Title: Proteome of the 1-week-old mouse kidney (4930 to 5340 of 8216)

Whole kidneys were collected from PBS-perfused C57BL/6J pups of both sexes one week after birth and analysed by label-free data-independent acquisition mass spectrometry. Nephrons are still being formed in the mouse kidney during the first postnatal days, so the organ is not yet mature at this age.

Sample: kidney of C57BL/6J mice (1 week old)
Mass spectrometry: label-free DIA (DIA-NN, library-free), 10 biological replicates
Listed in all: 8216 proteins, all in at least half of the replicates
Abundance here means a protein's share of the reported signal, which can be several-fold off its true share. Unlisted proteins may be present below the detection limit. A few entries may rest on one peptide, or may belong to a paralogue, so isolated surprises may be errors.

rank	gene	description	amount (ppm)	detected in
4930	Wdr6	tRNA (34-2'-O)-methyltransferase regulator WDR6	13	10/10
4931	Smim26	Gene model 561, (NCBI)	13	10/10
4932	Naa20	N-alpha-acetyltransferase 20	13	10/10
4933	Ptk2b	Protein-tyrosine kinase 2-beta	13	10/10
4934	Ubtd2	Ubiquitin domain-containing protein 2	13	10/10
4935	Fermt1	Fermitin family homolog 1	13	10/10
4936	Jpt1	Jupiter microtubule associated homolog 1	13	10/10
4937	Muc4	Mucin-4	13	7/10
4938	Ube2g2	Ubiquitin-conjugating enzyme E2 G2	13	10/10
4939	Irf6	Interferon regulatory factor 6	13	10/10
4940	Etv6	Transcription factor ETV6	12	10/10
4941	Kpna2	Importin subunit alpha-1	12	10/10
4942	Arl2bp	ADP-ribosylation factor-like protein 2-binding protein	12	10/10
4943	Ubr7	Putative E3 ubiquitin-protein ligase UBR7	12	10/10
4944	Zw10	Centromere/kinetochore protein zw10 homolog	12	10/10
4945	Litaf	Lipopolysaccharide-induced tumor necrosis factor-alpha factor homolog	12	10/10
4946	Sez6l	Seizure 6-like protein	12	6/10
4947	Ints10	Integrator complex subunit 10	12	10/10
4948	Tmub1	Transmembrane and ubiquitin-like domain-containing protein 1	12	10/10
4949	Apoc3	Apolipoprotein C-III	12	10/10
4950	Otud6b	Deubiquitinase OTUD6B	12	10/10
4951	Rbm6	RNA-binding motif protein 6	12	10/10
4952	Prpf39	Pre-mRNA-processing factor 39	12	10/10
4953	Virma	Protein virilizer homolog	12	10/10
4954	Dhrs13	Dehydrogenase/reductase SDR family member 13	12	10/10
4955	Ctnnbip1	Beta-catenin-interacting protein 1	12	9/10
4956	Ston1	Stonin-1	12	10/10
4957	Cd200	OX-2 membrane glycoprotein	12	10/10
4958	Pwp1	Periodic tryptophan protein 1 homolog	12	10/10
4959	Cdk12	Cyclin-dependent kinase 12	12	10/10
4960	Mtres1	Mitochondrial transcription rescue factor 1	12	10/10
4961	Inhca	Inhibitor of carbonic anhydrase	12	10/10
4962	Srp19	Signal recognition particle 19 kDa protein	12	10/10
4963	Dnaaf10	Dynein axonemal assembly factor 10	12	10/10
4964	Zfyve1	Zinc finger FYVE domain-containing protein 1	12	10/10
4965	Dido1	Death-inducer obliterator 1	12	10/10
4966	Dpp8	Dipeptidyl peptidase 8	12	10/10
4967	Ntan1	Protein N-terminal asparagine amidohydrolase	12	10/10
4968	Rps6ka5	Ribosomal protein S6 kinase alpha-5	12	9/10
4969	Nhsl3	NHS-like protein 3	12	10/10
4970	Slc6a6	Sodium- and chloride-dependent taurine transporter	12	10/10
4971	Arih2	E3 ubiquitin-protein ligase ARIH2	12	10/10
4972	Bad	Bcl2-associated agonist of cell death	12	10/10
4973	Slc35f2	Solute carrier family 35 member F2	12	10/10
4974	Ring1	E3 ubiquitin-protein ligase RING1	12	10/10
4975	Terf2ip	Telomeric repeat-binding factor 2-interacting protein 1	12	10/10
4976	Ric8a	Chaperone Ric-8A	12	10/10
4977	Dhrs3	Short-chain dehydrogenase/reductase 3	12	10/10
4978	Lyar	Cell growth-regulating nucleolar protein	12	10/10
4979	Cetn2	Centrin-2	12	10/10
4980	Camsap3	Calmodulin-regulated spectrin-associated protein 3	12	10/10
4981	Zkscan1	Zinc finger protein with KRAB and SCAN domains 1	12	10/10
4982	Ddx3y	ATP-dependent RNA helicase DDX3Y	12	5/10
4983	Stim1	Stromal interaction molecule 1	12	10/10
4984	Limd2	LIM domain-containing protein 2	12	10/10
4985	Smad1	Mothers against decapentaplegic homolog 1	12	10/10
4986	Adcy6	Adenylate cyclase type 6	12	10/10
4987	Ppan	Suppressor of SWI4 1 homolog	12	10/10
4988	Pole3	DNA polymerase epsilon subunit 3	12	10/10
4989	Sdf4	45 kDa calcium-binding protein	12	10/10
4990	Abcc4	ATP-binding cassette sub-family C member 4	12	10/10
4991	Chm	Rab proteins geranylgeranyltransferase component A 1	12	10/10
4992	Morf4l2	Mortality factor 4-like protein 2	12	9/10
4993	Dock6	Dedicator of cytokinesis protein 6	12	10/10
4994	Nt5e	5'-nucleotidase	12	10/10
4995	Dhtkd1	2-oxoadipate dehydrogenase complex component E1	12	10/10
4996	Tmem176b	Transmembrane protein 176B	12	10/10
4997	Rbm28	RNA-binding protein 28	12	10/10
4998	Mrpl55	Large ribosomal subunit protein mL55	12	10/10
4999	Usp34	Ubiquitin carboxyl-terminal hydrolase 34	12	10/10
5000	Abca6	ATP-binding cassette sub-family A member 6	12	8/10
5001	Rprd2	Regulation of nuclear pre-mRNA domain-containing protein 2	12	10/10
5002	Sbno1	Protein strawberry notch homolog 1	12	10/10
5003	Kcnt1	Potassium channel subfamily T member 1	12	10/10
5004	Pola1	DNA polymerase alpha catalytic subunit	12	10/10
5005	Mlst8	Target of rapamycin complex subunit LST8	12	10/10
5006	Dtx3l	E3 ubiquitin-protein ligase DTX3L	12	10/10
5007	Golga1	Golgin subfamily A member 1	12	10/10
5008	Soat1	Sterol O-acyltransferase 1	12	10/10
5009	Efemp1	EGF-containing fibulin-like extracellular matrix protein 1	12	10/10
5010	Nelfe	Negative elongation factor E	12	10/10
5011	Myd88	Myeloid differentiation primary response protein MyD88	12	10/10
5012	Stk10	Serine/threonine-protein kinase 10	12	10/10
5013	Jak3	Tyrosine-protein kinase JAK3	12	10/10
5014	Herc2	E3 ubiquitin-protein ligase HERC2	12	10/10
5015	Cops7b	COP9 signalosome complex subunit 7b	12	10/10
5016	Vps13a	Intermembrane lipid transfer protein VPS13A	12	10/10
5017	Dip2c	Disco-interacting protein 2 homolog C	12	10/10
5018	Paqr5	Membrane progestin receptor gamma	12	10/10
5019	Naaa	N-acylethanolamine-hydrolyzing acid amidase	12	10/10
5020	Ipo11	Importin-11	12	10/10
5021	Pik3c2a	Phosphatidylinositol 4-phosphate 3-kinase C2 domain-containing subunit alpha	12	10/10
5022	Eif2ak2	Interferon-induced, double-stranded RNA-activated protein kinase	12	10/10
5023	Naa40	N-alpha-acetyltransferase 40	12	10/10
5024	Trim3	Tripartite motif-containing protein 3	12	10/10
5025	Mthfs	5-formyltetrahydrofolate cyclo-ligase	12	10/10
5026	Trabd	TraB domain-containing protein	12	10/10
5027	Zc3h4	Zinc finger CCCH domain-containing protein 4	12	10/10
5028	Ints8	Integrator complex subunit 8	12	10/10
5029	Grin3a	Glutamate receptor ionotropic, NMDA 3A	12	10/10
5030	Trmt1	tRNA (guanine(26)-N(2))-dimethyltransferase	12	10/10
5031	Pik3c3	Phosphatidylinositol 3-kinase catalytic subunit type 3	12	10/10
5032	Ttc21b	Tetratricopeptide repeat protein 21B	12	10/10
5033	Slc13a3	Na(+)/dicarboxylate cotransporter 3	12	10/10
5034	Reep3	Receptor expression-enhancing protein 3	12	10/10
5035	Smad3	Mothers against decapentaplegic homolog 3	12	10/10
5036	Shpk	Sedoheptulokinase	12	10/10
5037	Nectin3	Nectin-3	12	10/10
5038	Dyrk1a	Dual specificity tyrosine-phosphorylation-regulated kinase 1A	12	10/10
5039	Hmgcr	3-hydroxy-3-methylglutaryl-coenzyme A reductase	12	10/10
5040	Spast	Spastin	12	10/10
5041	Aacs	Acetoacetyl-CoA synthetase	12	10/10
5042	Tubgcp2	Gamma-tubulin complex component 2	12	10/10
5043	Cmtm6	CKLF-like MARVEL transmembrane domain-containing protein 6	12	10/10
5044	Ube2o	(E3-independent) E2 ubiquitin-conjugating enzyme UBE2O	12	10/10
5045	Fbxo4	F-box only protein 4	12	10/10
5046	Srek1	Splicing regulatory glutamine/lysine-rich protein 1	12	10/10
5047	Gne	Bifunctional UDP-N-acetylglucosamine 2-epimerase/N-acetylmannosamine kinase	12	10/10
5048	Mtus1	Microtubule-associated tumor suppressor 1 homolog	12	10/10
5049	Otud4	OTU domain-containing protein 4	12	10/10
5050	Top2a	DNA topoisomerase 2-alpha	12	10/10
5051	Pnisr	Arginine/serine-rich protein PNISR	12	10/10
5052	Rptor	Regulatory-associated protein of mTOR	12	10/10
5053	Mff	Mitochondrial fission factor	12	10/10
5054	Sorl1	Sortilin-related receptor	12	10/10
5055	Nvl	Nuclear valosin-containing protein-like	12	10/10
5056	Cobl	Protein cordon-bleu	12	10/10
5057	Ddx49	Probable ATP-dependent RNA helicase DDX49	12	10/10
5058	Crb3	Protein crumbs homolog 3	12	10/10
5059	Thsd4	Thrombospondin type-1 domain-containing protein 4	12	10/10
5060	Vipas39	Spermatogenesis-defective protein 39 homolog	12	10/10
5061	Exosc3	Exosome complex component RRP40	12	10/10
5062	Celf2	CUGBP Elav-like family member 2	12	10/10
5063	Imp3	U3 small nucleolar ribonucleoprotein protein IMP3	12	10/10
5064	Wdr3	WD repeat-containing protein 3	12	10/10
5065	Use1	Vesicle transport protein USE1	12	10/10
5066	Slc30a6	Zinc transporter 6	12	10/10
5067	Arl15	ADP-ribosylation factor-like protein 15	12	10/10
5068	Xpc	DNA repair protein complementing XP-C cells homolog	12	10/10
5069	Edem3	ER degradation-enhancing alpha-mannosidase-like protein 3	12	10/10
5070	Dapk3	Death-associated protein kinase 3	12	10/10
5071	Zfpm1	Zinc finger protein ZFPM1	12	7/10
5072	Adgre4	Adhesion G protein-coupled receptor E4	12	6/10
5073	Tcaf2	TRPM8 channel-associated factor 2	12	10/10
5074	Trip4	Activating signal cointegrator 1	12	10/10
5075	Ror2	Tyrosine-protein kinase transmembrane receptor ROR2	12	10/10
5076	Srbd1	S1 RNA-binding domain-containing protein 1	12	10/10
5077	Naa38	N-alpha-acetyltransferase 38, NatC auxiliary subunit	12	10/10
5078	Ascc1	Activating signal cointegrator 1 complex subunit 1	12	10/10
5079	Znfx1	NFX1-type zinc finger-containing protein 1	12	10/10
5080	Lsm1	U6 snRNA-associated Sm-like protein LSm1	12	10/10
5081	Zftraf1	Zinc finger TRAF-type-containing protein 1	12	10/10
5082	Trappc13	Trafficking protein particle complex subunit 13	12	10/10
5083	Mtmr3	Phosphatidylinositol-3,5-bisphosphate 3-phosphatase MTMR3	12	10/10
5084	Kank1	KN motif and ankyrin repeat domains 1	12	10/10
5085	P2rx4	P2X purinoceptor 4	12	10/10
5086	Eef2k	Eukaryotic elongation factor 2 kinase	12	10/10
5087	Wapl	Wings apart-like protein homolog	12	10/10
5088	Ccdc102a	Coiled-coil domain-containing protein 102A	12	10/10
5089	Chchd5	Coiled-coil-helix-coiled-coil-helix domain-containing protein 5	12	10/10
5090	Fam76b	Protein FAM76B	12	10/10
5091	Acat3	Acetyl-Coenzyme A acetyltransferase 3	12	10/10
5092	Plcb1	1-phosphatidylinositol 4,5-bisphosphate phosphodiesterase beta-1	12	10/10
5093	Slc6a18	Sodium-dependent neutral amino acid transporter B(0)AT3	12	10/10
5094	Ano10	Anoctamin-10	12	10/10
5095	Cmtm3	CKLF-like MARVEL transmembrane domain-containing protein 3	12	10/10
5096	Nbas	Neuroblastoma-amplified sequence	12	10/10
5097	Ephb2	Ephrin type-B receptor 2	12	10/10
5098	Syne3	Nesprin-3	12	10/10
5099	Ncapg	Non-SMC condensin I complex, subunit G	12	10/10
5100	Rnf185	E3 ubiquitin-protein ligase RNF185	12	6/10
5101	Map3k5	Mitogen-activated protein kinase kinase kinase 5	12	10/10
5102	Tp53rkb	EKC/KEOPS complex subunit Tp53rkb	12	10/10
5103	Sh3tc1	SH3 domain and tetratricopeptide repeats 1	12	10/10
5104	Hira	Protein HIRA	12	10/10
5105	Wdr36	WD repeat domain 36	12	10/10
5106	Brd2	Bromodomain-containing protein 2	11	10/10
5107	Erg28	Ergosterol biosynthetic protein 28 homolog	11	10/10
5108	Stx16	Syntaxin-16	11	10/10
5109	Diaph2	Protein diaphanous homolog 2	11	10/10
5110	Commd8	COMM domain-containing protein 8	11	10/10
5111	Nadsyn1	Glutamine-dependent NAD(+) synthetase	11	10/10
5112	Kifap3	Kinesin-associated protein 3	11	10/10
5113	Exoc6b	Exocyst complex component 6B	11	10/10
5114	Gnpat	Dihydroxyacetone phosphate acyltransferase	11	10/10
5115	Slc25a30	Kidney mitochondrial carrier protein 1	11	10/10
5116	Gbp9	Guanylate-binding protein 9	11	10/10
5117	Nob1	RNA-binding protein NOB1	11	10/10
5118	Dhdh	Trans-1,2-dihydrobenzene-1,2-diol dehydrogenase	11	10/10
5119	Pex39	Peroxisomal biogenesis factor 39	11	10/10
5120	Shroom2	Protein Shroom2	11	10/10
5121	Man2a2	Alpha-mannosidase 2x	11	8/10
5122	Pih1d1	PIH1 domain-containing protein 1	11	10/10
5123	Atp6v0a2	V-type proton ATPase 116 kDa subunit a 2	11	10/10
5124	Pcif1	mRNA (2'-O-methyladenosine-N(6)-)-methyltransferase	11	10/10
5125	Clec3b	Tetranectin	11	10/10
5126	Q9CYI0	Protein Njmu-R1	11	10/10
5127	Adgrf5	Adhesion G protein-coupled receptor F5	11	10/10
5128	Specc1	Cytospin-B	11	10/10
5129	Rpl7l1	Large ribosomal subunit protein uL30-like 1	11	10/10
5130	Uqcc3	Ubiquinol-cytochrome-c reductase complex assembly factor 3	11	10/10
5131	Card19	Caspase recruitment domain-containing protein 19	11	10/10
5132	Prim2	DNA primase large subunit	11	10/10
5133	Fars2	Phenylalanine--tRNA ligase, mitochondrial	11	10/10
5134	Abcc3	ATP-binding cassette sub-family C member 3	11	10/10
5135	Afg1l	AFG1-like ATPase	11	10/10
5136	Qtrt2	Queuine tRNA-ribosyltransferase accessory subunit 2	11	10/10
5137	Uxt	Protein UXT	11	9/10
5138	Spart	Spartin	11	10/10
5139	Baz2a	Bromodomain adjacent to zinc finger domain protein 2A	11	10/10
5140	Natd1	Protein NATD1	11	10/10
5141	Slc9a3	Sodium/hydrogen exchanger 3	11	10/10
5142	Rnf214	RING finger protein 214	11	10/10
5143	Pacc1	Proton-activated chloride channel	11	10/10
5144	Clptm1l	Lipid scramblase CLPTM1L	11	10/10
5145	Pola2	DNA polymerase alpha subunit B	11	10/10
5146	Stambp	STAM-binding protein	11	10/10
5147	Med30	Mediator of RNA polymerase II transcription subunit 30	11	10/10
5148	Bnip2	BCL2/adenovirus E1B 19 kDa protein-interacting protein 2	11	10/10
5149	Tmem161a	Transmembrane protein 161A	11	10/10
5150	Slc17a3	Solute carrier family 17 (sodium phosphate), member 3	11	10/10
5151	Maged1	Melanoma-associated antigen D1	11	10/10
5152	Mdc1	Mediator of DNA damage checkpoint protein 1	11	10/10
5153	Bloc1s3	Biogenesis of lysosome-related organelles complex 1 subunit 3	11	10/10
5154	Plin2	Perilipin-2	11	10/10
5155	Taf9	Transcription initiation factor TFIID subunit 9	11	10/10
5156	Optn	Optineurin	11	10/10
5157	Qtrt1	Queuine tRNA-ribosyltransferase catalytic subunit 1	11	10/10
5158	Sgk2	Serine/threonine-protein kinase Sgk2	11	10/10
5159	Sirt5	NAD-dependent protein deacylase sirtuin-5, mitochondrial	11	10/10
5160	Pold3	DNA polymerase delta subunit 3	11	10/10
5161	Prdx6b	Peroxiredoxin-6	11	10/10
5162	Dars2	Aspartate--tRNA ligase, mitochondrial	11	10/10
5163	Pir	Pirin	11	10/10
5164	Tbck	TBC domain-containing protein kinase-like protein	11	10/10
5165	Dhx16	RNA helicase	11	10/10
5166	Rab24	Ras-related protein Rab-24	11	10/10
5167	Fhod3	FH1/FH2 domain-containing protein 3	11	10/10
5168	Sco2	Protein SCO2 homolog, mitochondrial	11	10/10
5169	Dgat1	Diacylglycerol O-acyltransferase 1	11	10/10
5170	Slc19a1	Reduced folate transporter	11	10/10
5171	Ces1e	Carboxylesterase 1E	11	10/10
5172	Letmd1	LETM1 domain-containing protein 1	11	10/10
5173	Mrpl27	Large ribosomal subunit protein bL27m	11	10/10
5174	Gdpd1	Lysophospholipase D GDPD1	11	10/10
5175	Parvb	Beta-parvin	11	9/10
5176	Utp15	U3 small nucleolar RNA-associated protein 15 homolog	11	10/10
5177	Was	Actin nucleation-promoting factor WAS	11	8/10
5178	Ctdspl2	CTD small phosphatase-like protein 2	11	10/10
5179	Rbpj	Recombining binding protein suppressor of hairless	11	10/10
5180	Wiz	Protein Wiz	11	10/10
5181	Sts	Steryl-sulfatase	11	10/10
5182	Zfp37	Zinc finger protein 37	11	6/10
5183	Rnf123	E3 ubiquitin-protein ligase RNF123	11	10/10
5184	Psd3	PH and SEC7 domain-containing protein 3	11	6/10
5185	Dock8	Dedicator of cytokinesis protein 8	11	10/10
5186	Mdn1	Midasin	11	10/10
5187	Upf2	Regulator of nonsense transcripts 2	11	10/10
5188	Zfp120	Zinc finger protein 120	11	8/10
5189	Kif12	Kinesin-like protein KIF12	11	10/10
5190	Tbl3	Transducin beta-like protein 3	11	10/10
5191	Rps6ka4	Ribosomal protein S6 kinase alpha-4	11	10/10
5192	Dram2	DNA damage-regulated autophagy modulator protein 2	11	10/10
5193	Timp3	Metalloproteinase inhibitor 3	11	10/10
5194	Polr1g	DNA-directed RNA polymerase I subunit RPA34	11	10/10
5195	Rbpms2	RNA-binding protein with multiple splicing 2	11	10/10
5196	Taf7	Transcription initiation factor TFIID subunit 7	11	8/10
5197	Gnl3	Guanine nucleotide-binding protein-like 3	11	10/10
5198	Pwp2	Periodic tryptophan protein 2 homolog	11	10/10
5199	Ccz1	Vacuolar fusion protein CCZ1 homolog	11	10/10
5200	Wwp2	NEDD4-like E3 ubiquitin-protein ligase WWP2	11	10/10
5201	Parp12	Protein mono-ADP-ribosyltransferase PARP12	11	10/10
5202	Tmem263	Transmembrane protein 263	11	10/10
5203	Enpp4	Bis(5'-adenosyl)-triphosphatase enpp4	11	10/10
5204	Ddrgk1	DDRGK domain-containing protein 1	11	10/10
5205	Ncdn	Neurochondrin	11	10/10
5206	Nubp1	Cytosolic Fe-S cluster assembly factor NUBP1	11	10/10
5207	Ntpcr	Cancer-related nucleoside-triphosphatase homolog	11	10/10
5208	Tm2d3	TM2 domain-containing protein 3	11	10/10
5209	Tbc1d5	TBC1 domain family member 5	11	10/10
5210	Ndufaf4	NADH dehydrogenase [ubiquinone] 1 alpha subcomplex assembly factor 4	11	10/10
5211	Cldn3	Claudin-3	11	10/10
5212	Maob	Amine oxidase [flavin-containing] B	11	10/10
5213	Ascc3	Activating signal cointegrator 1 complex subunit 3	11	10/10
5214	Antkmt	Adenine nucleotide translocase lysine N-methyltransferase	11	10/10
5215	Clcn7	H(+)/Cl(-) exchange transporter 7	11	10/10
5216	Sugp1	SURP and G-patch domain-containing protein 1	11	10/10
5217	Tjp3	Tight junction protein ZO-3	11	10/10
5218	Bysl	Bystin	11	10/10
5219	Tia1	Cytotoxic granule associated RNA binding protein TIA1	11	10/10
5220	Arhgap27	Rho GTPase-activating protein 27	11	10/10
5221	Efnb2	Ephrin-B2	11	10/10
5222	Tsc22d2	TSC22 domain family protein 2	11	10/10
5223	Elmod2	ELMO domain-containing protein 2	11	10/10
5224	Scamp5	Secretory carrier-associated membrane protein 5	11	10/10
5225	Zswim8	Zinc finger SWIM domain-containing protein 8	11	10/10
5226	Vcam1	Vascular cell adhesion protein 1	11	10/10
5227	Cavin3	Caveolae-associated protein 3	11	10/10
5228	Cog3	Conserved oligomeric Golgi complex subunit 3	11	10/10
5229	Mgat5	Alpha-1,6-mannosylglycoprotein 6-beta-N-acetylglucosaminyltransferase A	11	10/10
5230	Ppip5k2	Inositol hexakisphosphate and diphosphoinositol-pentakisphosphate kinase 2	11	10/10
5231	Bod1l	Biorientation of chromosomes in cell division protein 1-like 1	11	10/10
5232	Engase	Cytosolic endo-beta-N-acetylglucosaminidase	11	10/10
5233	Lnpk	Endoplasmic reticulum junction formation protein lunapark	11	10/10
5234	Ehbp1l1	EH domain-binding protein 1-like protein 1	11	10/10
5235	COA4	Cytochrome c oxidase assembly factor 4 homolog, mitochondrial	11	10/10
5236	Tmem35a	Novel acetylcholine receptor chaperone	11	9/10
5237	Cyba	Cytochrome b-245 light chain	11	9/10
5238	Efr3a	Protein EFR3 homolog A	11	10/10
5239	Grb7	Growth factor receptor-bound protein 7	11	10/10
5240	Cog2	Conserved oligomeric Golgi complex subunit 2	11	10/10
5241	Exosc1	Exosome complex component CSL4	11	10/10
5242	Pkp2	Plakophilin-2	11	10/10
5243	Cbl	E3 ubiquitin-protein ligase CBL	11	10/10
5244	Q9D937	Uncharacterized protein C11orf98 homolog	11	10/10
5245	Arhgap5	Rho GTPase-activating protein 5	11	10/10
5246	Ptpmt1	Phosphatidylglycerophosphatase and protein-tyrosine phosphatase 1	11	10/10
5247	Ppil2	RING-type E3 ubiquitin-protein ligase PPIL2	11	10/10
5248	Farp2	FERM, ARHGEF and pleckstrin domain-containing protein 2	11	10/10
5249	Prmt3	Protein arginine N-methyltransferase 3	11	10/10
5250	Ube2q1	Ubiquitin-conjugating enzyme E2 Q1	11	9/10
5251	Sema4d	Semaphorin-4D	11	10/10
5252	Dnaaf5	Dynein axonemal assembly factor 5	11	10/10
5253	Igfbp3	Insulin-like growth factor-binding protein 3	11	10/10
5254	Trmt1l	tRNA (guanine(27)-N(2))-dimethyltransferase	11	10/10
5255	Usf1	Upstream stimulatory factor 1	11	10/10
5256	Dtna	Dystrobrevin alpha	11	10/10
5257	Flvcr2	Choline/ethanolamine transporter FLVCR2	11	10/10
5258	Arhgef17	Rho guanine nucleotide exchange factor 17	11	10/10
5259	Trim2	Tripartite motif-containing protein 2	11	10/10
5260	Atg4b	Cysteine protease ATG4B	11	10/10
5261	Tmem177	Transmembrane protein 177	11	8/10
5262	Tmem186	Transmembrane protein 186	11	10/10
5263	Arhgef6	Rho guanine nucleotide exchange factor 6	11	10/10
5264	Lsr	Lipolysis-stimulated lipoprotein receptor	11	10/10
5265	Ccdc51	Mitochondrial potassium channel	11	10/10
5266	Tbk1	Serine/threonine-protein kinase TBK1	11	10/10
5267	Sos1	Son of sevenless homolog 1	11	10/10
5268	Rrp1b	Ribosomal RNA processing protein 1 homolog B	11	10/10
5269	Golga7	Golgin subfamily A member 7	11	10/10
5270	Micu2	Calcium uptake protein 2, mitochondrial	11	10/10
5271	Sv2c	Synaptic vesicle glycoprotein 2C	11	5/10
5272	Tut4	Terminal uridylyltransferase 4	11	10/10
5273	Ints9	Integrator complex subunit 9	11	10/10
5274	Pbk	Lymphokine-activated killer T-cell-originated protein kinase	11	10/10
5275	Thap11	THAP domain-containing protein 11	11	10/10
5276	Nedd1	Protein NEDD1	11	10/10
5277	Get1	Guided entry of tail-anchored proteins factor 1	11	10/10
5278	Heatr1	HEAT repeat-containing protein 1	11	10/10
5279	Zdhhc17	Palmitoyltransferase ZDHHC17	11	10/10
5280	Gbp7	Guanylate-binding protein 7	11	10/10
5281	Steap2	Metalloreductase STEAP2	11	10/10
5282	Fam177a1	Protein FAM177A1	11	10/10
5283	Kif3b	Kinesin-like protein KIF3B	11	10/10
5284	Armh3	Armadillo-like helical domain-containing protein 3	11	10/10
5285	Med17	Mediator of RNA polymerase II transcription subunit 17	11	9/10
5286	Prkab2	5'-AMP-activated protein kinase subunit beta-2	11	10/10
5287	Cadm4	Cell adhesion molecule 4	11	10/10
5288	F13b	Coagulation factor XIII B chain	11	10/10
5289	Nrip2	Nuclear receptor-interacting protein 2	11	10/10
5290	Apaf1	Apoptotic protease-activating factor 1	11	10/10
5291	Tmem120a	Transmembrane protein 120A	11	10/10
5292	Cldn2	Claudin-2	11	6/10
5293	Wdhd1	WD repeat and HMG-box DNA-binding protein 1	11	10/10
5294	Pex1	Peroxisomal ATPase PEX1	11	10/10
5295	Alg9	Alpha-1,2-mannosyltransferase ALG9	11	10/10
5296	Ctu2	Cytoplasmic tRNA 2-thiolation protein 2	11	10/10
5297	Ints6	Integrator complex subunit 6	11	10/10
5298	Arhgap25	Rho GTPase-activating protein 25	11	10/10
5299	Gspt2	Eukaryotic peptide chain release factor GTP-binding subunit ERF3B	11	6/10
5300	Lrrfip2	Leucine-rich repeat flightless-interacting protein 2	11	10/10
5301	Mmp2	72 kDa type IV collagenase	11	10/10
5302	Olfm1	Noelin	11	7/10
5303	Mndal	Myeloid cell nuclear differentiation antigen-like protein	10	10/10
5304	Cyp2d22	Cytochrome P450	10	10/10
5305	Mak16	Protein MAK16 homolog	10	10/10
5306	Aph1a	Gamma-secretase subunit APH-1A	10	9/10
5307	Loxl1	Lysyl oxidase homolog 1	10	10/10
5308	Fmnl2	Formin-like protein 2	10	10/10
5309	Elp4	Elongator complex protein 4	10	10/10
5310	Dvl2	Segment polarity protein dishevelled homolog DVL-2	10	10/10
5311	Prcc	Papillary Renal Cell carcinoma (Translocation-associated)	10	10/10
5312	Qrsl1	Glutamyl-tRNA(Gln) amidotransferase subunit A, mitochondrial	10	10/10
5313	Zdhhc5	Palmitoyltransferase ZDHHC5	10	10/10
5314	Pigw	Glucosaminyl-phosphatidylinositol-acyltransferase PIGW	10	9/10
5315	Stx18	Syntaxin-18	10	10/10
5316	Nab1	NGFI-A-binding protein 1	10	10/10
5317	Cox19	Cytochrome c oxidase assembly protein COX19	10	9/10
5318	Mcrip2	MAPK regulated corepressor interacting protein 2	10	8/10
5319	Mios	GATOR2 complex protein MIOS	10	10/10
5320	Eloa	Elongin-A	10	10/10
5321	Art4	Ecto-ADP-ribosyltransferase 4	10	10/10
5322	2410002F23Rik	RIKEN cDNA 2410002F23 gene	10	10/10
5323	Klhl22	Kelch-like protein 22	10	10/10
5324	Msi1	RNA-binding protein Musashi homolog 1	10	10/10
5325	Pptc7	Protein phosphatase PTC7 homolog	10	10/10
5326	Mrpl51	Large ribosomal subunit protein mL51	10	10/10
5327	Noc3l	Nucleolar complex protein 3 homolog	10	10/10
5328	Pcmtd2	Protein-L-isoaspartate O-methyltransferase domain-containing protein 2	10	10/10
5329	Trp53i11	Tumor protein p53-inducible protein 11	10	10/10
5330	Ttc4	Tetratricopeptide repeat protein 4	10	10/10
5331	Mrps10	Small ribosomal subunit protein uS10m	10	10/10
5332	Asap1	Arf-GAP with SH3 domain, ANK repeat and PH domain-containing protein 1	10	10/10
5333	Fbxw8	F-box/WD repeat-containing protein 8	10	10/10
5334	Capn5	Calpain-5	10	10/10
5335	Nhsl2	NHS-like protein 2	10	10/10
5336	Ssh3	Protein phosphatase Slingshot homolog 3	10	10/10
5337	Mmgt1	ER membrane protein complex subunit 5	10	10/10
5338	Mettl9	Protein-L-histidine N-pros-methyltransferase	10	10/10
5339	Scaf4	SR-related and CTD-associated factor 4	10	10/10
5340	Abhd4	(Lyso)-N-acylphosphatidylethanolamine lipase	10	10/10